Title: bocks LEM domain-containing protein Bocksbeutel, Drosophila melanogaster

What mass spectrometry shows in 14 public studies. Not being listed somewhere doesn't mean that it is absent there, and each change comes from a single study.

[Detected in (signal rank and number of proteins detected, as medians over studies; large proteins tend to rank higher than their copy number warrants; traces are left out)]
- S2R+ cells; no. 1500 of 4200 (1 study)
- testis; no. 2100 of 5700 (1 study)
- larva; no. 2300 of 5100 (2 studies, 2000 to 2500)
- head; no. 2800 of 5300 (3 studies, 600 to 3000)
- prepupa; no. 3400 of 6900 (1 study)

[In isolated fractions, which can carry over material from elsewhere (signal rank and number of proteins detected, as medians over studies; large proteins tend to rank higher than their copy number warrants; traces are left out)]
- L2-4 cells, final pellet; no. 440 of 3300 (1 study)
- S2 cells, lipid droplets; no. 740 of 4100 (1 study)
- embryo, nucleus; no. 880 of 3600 (1 study)

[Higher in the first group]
- P. entomophila infection (16 h) vs uninfected [dissected guts of adult female Drosophila melanogaster]: 2.2-fold (n=5)

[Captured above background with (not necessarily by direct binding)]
- cytosolic V5-TurboID vs lacZ without TurboID [NeutrAvidin pull-downs of biotinylated proteins from fat body of Drosophila melanogaster larvae 6 h after wing imaginal disc ablation]: 24-fold (n=3)
- cytosolic V5-TurboID vs lacZ without TurboID [NeutrAvidin pull-downs of biotinylated proteins from fat body of Drosophila melanogaster larvae 0 h after wing imaginal disc ablation]: 36-fold (n=3)
- Shu-FLAG pull-down vs luciferase-FLAG pull-down [anti-FLAG pull-downs from Drosophila melanogaster OSCs expressing Shu-FLAG vs anti-FLAG pull-downs from Drosophila melanogaster OSCs expressing luciferase-FLAG]: quantified only in Shu-FLAG (n=3)
- double-stranded ISD vs single-stranded ISD DNA [nucleic acid affinity pull-downs from lysates of Drosophila melanogaster S2 cells]: 180-fold (n=3)